Title: Agk (Acylglycerol kinase, mitochondrial) in Rattus norvegicus

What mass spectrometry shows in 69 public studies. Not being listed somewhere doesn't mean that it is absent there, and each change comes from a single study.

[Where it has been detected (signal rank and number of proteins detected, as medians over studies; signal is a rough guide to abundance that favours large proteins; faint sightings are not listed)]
  left ventricle [no. 790 of 5400 (1 study)]
  cortical neurons [no. 780 of 4700 (1 study)]
  right ventricle [no. 850 of 5300 (1 study)]
  spinal cord [no. 1000 of 6700 (2 studies, 800 to 1200)]
  biotube graft [no. 560 of 1600 (1 study)]
  left atrium [no. 1100 of 5600 (1 study)]
  right atrium [no. 1100 of 5700 (1 study)]
  heart [no. 1000 of 4300 (8 studies, middle half 850 to 1400)]
  heart left ventricle [no. 910 of 3300 (4 studies, 480 to 1500)]
  R28 cells [no. 1100 of 4200 (1 study)]
  hippocampus [no. 1200 of 4600 (8 studies, middle half 1100 to 1400)]
  neocortex [no. 1000 of 3300 (1 study)]
  nucleus accumbens [no. 1400 of 5900 (2 studies, 980 to 1800)]
  medial amygdala [no. 1200 of 4500 (1 study)]
  brain [no. 1200 of 3300 (5 studies, 910 to 2000)]
  NR8383 cells [no. 1600 of 6000 (1 study)]
  INS-1E cells [no. 2200 of 10000 (1 study)]
  cardiomyocytes [no. 1400 of 4000 (3 studies, 1300 to 2200)]
  cardiomyocyte-neuron co-culture [no. 1100 of 2500 (1 study)]
  atrial cardiomyocytes [no. 1500 of 4400 (1 study)]
  frontal cortex [no. 1800 of 5800 (2 studies, 1500 to 2100)]
  cerebellum molecular layer [no. 1700 of 5100 (1 study)]
  bone marrow mesenchymal stromal cells [no. 2100 of 7300 (1 study)]
  cerebellar white matter [no. 1700 of 4900 (1 study)]
  medial prefrontal cortex [no. 1700 of 4500 (1 study)]
  primitive heart tube [no. 2300 of 7100 (1 study)]
  prostate [no. 1800 of 3900 (1 study)]
  ovary [no. 1400 of 2400 (1 study)]
  submandibular gland [no. 2000 of 4700 (1 study)]
  neurointermediate lobe of pituitary [no. 2600 of 7400 (2 studies, 2400 to 2800)]
  liver [no. 1900 of 3900 (6 studies, 1500 to 3000)]
  cultured neuronal cells [no. 2500 of 6300 (1 study)]
  PC12 cells [no. 2000 of 3600 (1 study)]
  RCS cells [no. 2000 of 3400 (1 study)]
  cerebral cortex [no. 2200 of 3900 (1 study)]
  kidney [no. 3000 of 7300 (3 studies, 2800 to 3100)]
  lung [no. 3200 of 7600 (2 studies, 3100 to 3200)]
  heart primordium [no. 3200 of 7200 (1 study)]
  kidney tubules [no. 3000 of 5900 (1 study)]
  glomerulus [no. 3300 of 6200 (1 study)]
  trigeminal ganglion [no. 3000 of 4800 (1 study)]
  INS-1 cells [no. 3300 of 5000 (1 study)]

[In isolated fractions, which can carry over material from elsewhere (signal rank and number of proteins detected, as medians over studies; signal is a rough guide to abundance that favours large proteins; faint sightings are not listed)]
  L6 myoblasts, membranes [no. 390 of 6200 (1 study)]
  right ventricle, mitochondria [no. 320 of 2500 (1 study)]
  INS-1E cells, membranes [no. 900 of 9300 (1 study)]
  hippocampus, synaptosomes [no. 410 of 1800 (1 study)]
  frontal cortex, synaptosomes [no. 930 of 6700 (1 study)]
  hippocampus, synaptoneurosomes [no. 990 of 3800 (1 study)]
  INS-1E cells, nucleus [no. 1600 of 9300 (1 study)]

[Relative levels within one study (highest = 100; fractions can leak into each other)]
  microvascular fragment spheroids 100, angiotumoroids 88, tumor cell spheroids 49
  fractions of INS-1E cells: membranes 100, nucleus 54, whole 36

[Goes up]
  angiotumoroid (tumor cells plus microvascular fragments) vs tumor cell spheroid [angiotumoroids of primary rat breast tumor cells co-cultured with adipose-derived microvascular fragments in low-attachment culture vs spheroids of primary rat breast tumor cells grown in low-attachment culture]: 1.7× (n=4)

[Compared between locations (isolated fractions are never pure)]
  brain vs liver [Rattus norvegicus]: 2.9× higher (n=3)
  cardiac fibroblasts vs cardiomyocytes [Rattus norvegicus]: 3.7× lower (n=3)
  membrane fraction vs total lysate [Rattus norvegicus INS-1E cells]: 2.2× higher (n=3)
  left atrium vs left ventricle [heart tissue of rats]: 1.7× lower (n=3)